Drosophila melanogaster Alg2 – Alpha-1,3/1,6-mannosyltransferase ALG2

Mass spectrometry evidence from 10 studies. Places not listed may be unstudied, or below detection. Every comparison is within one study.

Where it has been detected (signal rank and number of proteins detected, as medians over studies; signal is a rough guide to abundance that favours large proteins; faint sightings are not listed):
- S2R+ cells; rank 650 of 4200 (1 study)
- midgut; rank 970 of 1900 (2 studies, 960 to 970)
- head; rank 2800 of 5800 (2 studies, 2700 to 2900)
- prepupa; rank 3200 of 6900 (1 study)
- larva; rank 2800 of 5100 (2 studies, 2700 to 2900)
- testis; rank 3000 of 5700 (1 study)

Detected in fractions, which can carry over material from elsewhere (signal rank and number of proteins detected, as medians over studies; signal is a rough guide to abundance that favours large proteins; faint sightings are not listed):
- S2 cells, lipid droplets; rank 9 of 4100 (1 study)

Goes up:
- dissected guts of adult female Drosophila melanogaster | P. entomophila infection (16 h) vs uninfected | 1.8× (n=5)
- Drosophila melanogaster prepupae | Lsp2 knockdown vs control | 1.8× (n=6)